4-Thiouracil

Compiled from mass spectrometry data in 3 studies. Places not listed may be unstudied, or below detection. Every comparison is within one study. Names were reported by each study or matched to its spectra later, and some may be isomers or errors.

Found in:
colon contents (Mus musculus)  2 studies
cecal contents (Mus musculus)  2 studies

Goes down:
amoxicillin vs vehicle — luminal contents of the cecum of C57BL/6 mice — 5.4x (n=6)